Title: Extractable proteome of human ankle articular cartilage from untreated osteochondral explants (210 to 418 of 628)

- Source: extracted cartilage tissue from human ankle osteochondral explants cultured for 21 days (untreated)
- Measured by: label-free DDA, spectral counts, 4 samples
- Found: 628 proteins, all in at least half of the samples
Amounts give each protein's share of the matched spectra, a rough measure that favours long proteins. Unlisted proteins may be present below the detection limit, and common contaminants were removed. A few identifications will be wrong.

gene	protein_id	protein	amount (ppm)	detected_in
MDH1	P40925	Malate dehydrogenase, cytoplasmic	520	4/4
PGM1	P36871	Phosphoglucomutase-1	520	4/4
RPL13	P26373	Large ribosomal subunit protein eL13	520	4/4
TNXB	P22105	Tenascin-X	510	3/4
H2BC26	Q8N257	Histone H2B type 3-B	490	4/4
SND1	Q7KZF4	Staphylococcal nuclease domain-containing protein 1	490	3/4
NCL	P19338	Nucleolin	490	4/4
RPS9	P46781	Small ribosomal subunit protein uS4	490	4/4
CNPY2	Q9Y2B0	Protein canopy homolog 2	490	4/4
CRYZ	Q08257	Quinone oxidoreductase	480	3/4
PLIN3	O60664	Perilipin-3	470	4/4
RPL12	P30050	Large ribosomal subunit protein uL11	470	4/4
RPS10	P46783	Small ribosomal subunit protein eS10	470	4/4
CD109	Q6YHK3	CD109 antigen	470	4/4
TNC	P24821	Tenascin	460	3/4
SRPX	P78539	Sushi repeat-containing protein SRPX	460	4/4
SH3BGRL	O75368	Adapter SH3BGRL	460	4/4
HMGB1	P09429	High mobility group protein B1	460	4/4
BLVRB	P30043	Flavin reductase (NADPH)	450	4/4
RPL14	P50914	Large ribosomal subunit protein eL14	450	4/4
PRDX3	P30048	Thioredoxin-dependent peroxide reductase, mitochondrial	450	4/4
SERBP1	Q8NC51	SERPINE1 mRNA-binding protein 1	450	4/4
NUCB2	P80303	Nucleobindin-2	450	4/4
H1-10	Q92522	Histone H1.10	450	4/4
RPS13	P62277	Small ribosomal subunit protein uS15	450	4/4
CCN2	P29279	CCN family member 2	440	3/4
SPP2	Q13103	Secreted phosphoprotein 24	440	4/4
IQGAP1	P46940	Ras GTPase-activating-like protein IQGAP1	440	4/4
PRKCSH	P14314	Glucosidase 2 subunit beta	440	4/4
RPL8	P62917	Large ribosomal subunit protein uL2	430	4/4
CDH1	P12830	Cadherin-1	430	4/4
GNS	P15586	N-acetylglucosamine-6-sulfatase	420	4/4
CAVIN1	Q6NZI2	Caveolae-associated protein 1	410	4/4
RPS3A	P61247	Small ribosomal subunit protein eS1	410	4/4
RPL35	P42766	Large ribosomal subunit protein uL29	400	4/4
RNH1	P13489	Ribonuclease inhibitor	400	4/4
YWHAE	P62258	14-3-3 protein epsilon	390	4/4
EEF1B2	P24534	Elongation factor 1-beta	390	4/4
MIA	Q16674	Melanoma-derived growth regulatory protein	390	4/4
CFH	P08603	Complement factor H	390	3/4
RPS8	P62241	Small ribosomal subunit protein eS8	390	4/4
RPL24	P83731	Large ribosomal subunit protein eL24	390	4/4
PHGDH	O43175	D-3-phosphoglycerate dehydrogenase	390	4/4
LAMA5	O15230	Laminin subunit alpha-5	390	4/4
CHADL	Q6NUI6	Chondroadherin-like protein	390	3/4
LOX	P28300	Protein-lysine 6-oxidase	390	4/4
RPL34	P49207	Large ribosomal subunit protein eL34	380	4/4
RBMX	P38159	RNA-binding motif protein, X chromosome	380	3/4
HADHB	P55084	Trifunctional enzyme subunit beta, mitochondrial	380	3/4
PDGFRL	Q15198	Platelet-derived growth factor receptor-like protein	380	3/4
RPL13A	P40429	Large ribosomal subunit protein uL13	370	4/4
PRDX5	P30044	Peroxiredoxin-5, mitochondrial	370	4/4
HNRNPD	Q14103	Heterogeneous nuclear ribonucleoprotein D0	370	4/4
CSPG4	Q6UVK1	Chondroitin sulfate proteoglycan 4	360	4/4
RPL22	P35268	Large ribosomal subunit protein eL22	360	4/4
S100A10	P60903	Protein S100-A10	360	4/4
HSD17B10	Q99714	3-hydroxyacyl-CoA dehydrogenase type-2	360	4/4
H1-5	P16401	Histone H1.5	360	3/4
CKB	P12277	Creatine kinase B-type	360	4/4
RPL15	P61313	Large ribosomal subunit protein eL15	350	4/4
CTSB	P07858	Cathepsin B	350	4/4
HNRNPA3	P51991	Heterogeneous nuclear ribonucleoprotein A3	350	4/4
ARHGDIA	P52565	Rho GDP-dissociation inhibitor 1	350	4/4
CAP1	Q01518	Adenylyl cyclase-associated protein 1	350	4/4
RPS20	P60866	Small ribosomal subunit protein uS10	350	4/4
GREM1	O60565	Gremlin-1	340	4/4
MVP	Q14764	Major vault protein	340	4/4
CRIP2	P52943	Cysteine-rich protein 2	340	4/4
MIF	P14174	Macrophage migration inhibitory factor	340	4/4
PLOD1	Q02809	Procollagen-lysine,2-oxoglutarate 5-dioxygenase 1	340	4/4
SOST	Q9BQB4	Sclerostin	340	4/4
RNASE1	P07998	Ribonuclease pancreatic	340	4/4
RPL27	P61353	Large ribosomal subunit protein eL27	340	4/4
RPL7	P18124	Large ribosomal subunit protein uL30	340	4/4
GLO1	Q04760	Lactoylglutathione lyase	340	4/4
ARPC5	O15511	Actin-related protein 2/3 complex subunit 5	340	4/4
CALM1	P0DP23	Calmodulin-1	330	3/4
SYNCRIP	O60506	Heterogeneous nuclear ribonucleoprotein Q	330	3/4
GAA	P10253	Lysosomal alpha-glucosidase	330	3/4
SERPINA5	P05154	Plasma serine protease inhibitor	310	4/4
ITGAV	P06756	Integrin alpha-V	310	3/4
PSMC6	P62333	26S proteasome regulatory subunit 10B	310	3/4
HAPLN3	Q96S86	Hyaluronan and proteoglycan link protein 3	310	4/4
RPL11	P62913	Large ribosomal subunit protein uL5	310	4/4
IBSP	P21815	Integrin-binding sialoprotein	310	4/4
CSTB	P04080	Cystatin-B	310	3/4
EIF5A	P63241	Eukaryotic translation initiation factor 5A-1	300	4/4
TPD52L2	O43399	Tumor protein D54	300	4/4
DSTN	P60981	Destrin	300	4/4
MMP3	P08254	Stromelysin-1	300	4/4
AKR1C1	Q04828	Aldo-keto reductase family 1 member C1	300	4/4
ACTA1	P68133	Actin, alpha skeletal muscle	300	3/4
RPL23A	P62750	Large ribosomal subunit protein uL23	300	4/4
HP1BP3	Q5SSJ5	Heterochromatin protein 1-binding protein 3	290	4/4
ANXA7	P20073	Annexin A7	290	3/4
ST13P5	Q8NFI4	Putative protein FAM10A5	290	3/4
ACADVL	P49748	Very long-chain specific acyl-CoA dehydrogenase, mitochondrial	290	4/4
SFPQ	P23246	Splicing factor, proline- and glutamine-rich	290	3/4
RPS23	P62266	Small ribosomal subunit protein uS12	290	4/4
HNRNPU	Q00839	Heterogeneous nuclear ribonucleoprotein U	290	4/4
AHCY	P23526	Adenosylhomocysteinase	290	4/4
RPL36	Q9Y3U8	Large ribosomal subunit protein eL36	290	4/4
ADH5	P11766	Alcohol dehydrogenase class-3	290	3/4
S100A11	P31949	Protein S100-A11	290	4/4
CCT3	P49368	T-complex protein 1 subunit gamma	290	4/4
SPARC	P09486	SPARC	290	3/4
PGLS	O95336	6-phosphogluconolactonase	280	4/4
FBXO2	Q9UK22	F-box only protein 2	280	4/4
GDI2	P50395	Rab GDP dissociation inhibitor beta	280	4/4
CSRP1	P21291	Cysteine and glycine-rich protein 1	280	4/4
NME2P1	O60361	Putative nucleoside diphosphate kinase	280	4/4
MYDGF	Q969H8	Myeloid-derived growth factor	280	4/4
SRSF1	Q07955	Serine/arginine-rich splicing factor 1	280	4/4
VDAC2	P45880	Non-selective voltage-gated ion channel VDAC2	280	4/4
PSMA6	P60900	Proteasome subunit alpha type-6	270	4/4
TIMP1	P01033	Metalloproteinase inhibitor 1	270	4/4
RPL23	P62829	Large ribosomal subunit protein uL14	270	4/4
RPS2	P15880	Small ribosomal subunit protein uS5	270	4/4
YWHAG	P61981	14-3-3 protein gamma	260	3/4
BCAT1	P54687	Branched-chain-amino-acid aminotransferase, cytosolic	260	4/4
LMNB2	Q03252	Lamin-B2	260	4/4
PSMB5	P28074	Proteasome subunit beta type-5	260	4/4
TAGLN2	P37802	Transgelin-2	250	4/4
PCBP1	Q15365	Poly(rC)-binding protein 1	250	4/4
YWHAB	P31946	14-3-3 protein beta/alpha	250	4/4
PODNL1	Q6PEZ8	Podocan-like protein 1	240	3/4
CYCS	P99999	Cytochrome c	240	4/4
S100A6	P06703	Protein S100-A6	240	4/4
BDH2	Q9BUT1	Dehydrogenase/reductase SDR family member 6	240	4/4
CAPZA2	P47755	F-actin-capping protein subunit alpha-2	240	4/4
RPL10L	Q96L21	Ribosomal protein uL16-like	240	4/4
LECT2	O14960	Leukocyte cell-derived chemotaxin-2	240	4/4
RPL26	P61254	Large ribosomal subunit protein uL24	240	4/4
RPL28	P46779	Large ribosomal subunit protein eL28	240	4/4
SHMT2	P34897	Serine hydroxymethyltransferase, mitochondrial	240	3/4
ANP32B	Q92688	Acidic leucine-rich nuclear phosphoprotein 32 family member B	240	3/4
HSPA4	P34932	Heat shock 70 kDa protein 4	240	3/4
RPL9	P32969	Large ribosomal subunit protein uL6	240	4/4
TNFSF13	O75888	Tumor necrosis factor ligand superfamily member 13	240	4/4
RPS14	P62263	Small ribosomal subunit protein uS11	240	4/4
SH3BGRL3	Q9H299	SH3 domain-binding glutamic acid-rich-like protein 3	240	4/4
XRCC6	P12956	X-ray repair cross-complementing protein 6	240	3/4
PSMC5	P62195	26S proteasome regulatory subunit 8	240	4/4
RPS7	P62081	Small ribosomal subunit protein eS7	240	4/4
FBLN7	Q53RD9	Fibulin-7	240	3/4
GLB1	P16278	Beta-galactosidase	240	4/4
GATD3	P0DPI2	Glutamine amidotransferase-like class 1 domain-containing protein 3, mitochondrial	240	3/4
LAMP1	P11279	Lysosome-associated membrane glycoprotein 1	240	4/4
HNRNPL	P14866	Heterogeneous nuclear ribonucleoprotein L	240	4/4
COL10A1	Q03692	Collagen alpha-1(X) chain	240	4/4
ESD	P10768	S-formylglutathione hydrolase	240	4/4
GLOD4	Q9HC38	Glyoxalase domain-containing protein 4	240	4/4
GNPDA1	P46926	Glucosamine-6-phosphate deaminase 1	240	3/4
HNRNPA0	Q13151	Heterogeneous nuclear ribonucleoprotein A0	240	4/4
CPQ	Q9Y646	Carboxypeptidase Q	240	4/4
LTBP1	Q14766	Latent-transforming growth factor beta-binding protein 1	240	4/4
GPI	P06744	Glucose-6-phosphate isomerase	240	3/4
ARPC1B	O15143	Actin-related protein 2/3 complex subunit 1B	230	3/4
RPS4X	P62701	Small ribosomal subunit protein eS4, X isoform	230	4/4
CD55	P08174	Complement decay-accelerating factor	230	4/4
SGSH	P51688	N-sulphoglucosamine sulphohydrolase	230	4/4
MDK	P21741	Midkine	220	4/4
CYB5R1	Q9UHQ9	NADH-cytochrome b5 reductase 1	220	3/4
PSMB1	P20618	Proteasome subunit beta type-1	220	3/4
UQCRC2	P22695	Cytochrome b-c1 complex subunit 2, mitochondrial	220	3/4
ECM2	O94769	Extracellular matrix protein 2	220	4/4
COL3A1	P02461	Collagen alpha-1(III) chain	220	4/4
RPS6	P62753	Small ribosomal subunit protein eS6	220	4/4
SEPTIN7	Q16181	Septin-7	220	4/4
AKR1B1	P15121	Aldo-keto reductase family 1 member B1	220	4/4
ATP5F1C	P36542	ATP synthase F(1) complex subunit gamma, mitochondrial	220	3/4
ANXA11	P50995	Annexin A11	220	4/4
RPL29	P47914	Large ribosomal subunit protein eL29	220	4/4
MMP1	P03956	Interstitial collagenase	210	2/4
CHI3L1	P36222	Chitinase-3-like protein 1	210	3/4
MYL12A	P19105	Myosin regulatory light chain 12A	210	3/4
ERP44	Q9BS26	Endoplasmic reticulum resident protein 44	210	3/4
PLS3	P13797	Plastin-3	210	3/4
NPC2	P61916	NPC intracellular cholesterol transporter 2	210	3/4
PSMA5	P28066	Proteasome subunit alpha type-5	210	3/4
DDX39B	Q13838	Spliceosome RNA helicase DDX39B	210	3/4
HNRNPM	P52272	Heterogeneous nuclear ribonucleoprotein M	200	2/4
H2AZ1	P0C0S5	Histone H2A.Z	200	3/4
RARRES2	Q99969	Retinoic acid receptor responder protein 2	190	3/4
ABHD14B	Q96IU4	Putative protein-lysine deacylase ABHD14B	190	3/4
AEBP1	Q8IUX7	Adipocyte enhancer-binding protein 1	190	3/4
LTBP2	Q14767	Latent-transforming growth factor beta-binding protein 2	190	4/4
ARPC3	O15145	Actin-related protein 2/3 complex subunit 3	190	4/4
DLST	P36957	Dihydrolipoyllysine-residue succinyltransferase component of 2-oxoglutarate dehydrogenase complex, mitochondrial	190	4/4
RPL31	P62899	Large ribosomal subunit protein eL31	190	4/4
APOE	P02649	Apolipoprotein E	190	3/4
PHB1	P35232	Prohibitin 1	190	4/4
MATN2	O00339	Matrilin-2	190	3/4
RAB1A	P62820	Ras-related protein Rab-1A	190	3/4
CTHRC1	Q96CG8	Collagen triple helix repeat-containing protein 1	190	3/4
RCN1	Q15293	Reticulocalbin-1	190	3/4
PYGL	P06737	Glycogen phosphorylase, liver form	190	2/4
PSMA7	O14818	Proteasome subunit alpha type-7	180	4/4
PSMA4	P25789	Proteasome subunit alpha type-4	180	4/4
ARPC2	O15144	Actin-related protein 2/3 complex subunit 2	180	3/4
PNP	P00491	Purine nucleoside phosphorylase	180	4/4
PSMD11	O00231	26S proteasome non-ATPase regulatory subunit 11	180	4/4
IMPA1	P29218	Inositol monophosphatase 1	180	4/4
PSMD14	O00487	26S proteasome non-ATPase regulatory subunit 14	180	4/4
HINT1	P49773	Adenosine 5'-monophosphoramidase HINT1	180	4/4
STIP1	P31948	Stress-induced-phosphoprotein 1	180	3/4
PPIC	P45877	Peptidyl-prolyl cis-trans isomerase C	180	4/4
PDIA5	Q14554	Protein disulfide-isomerase A5	180	4/4
P3H1	Q32P28	Prolyl 3-hydroxylase 1	180	4/4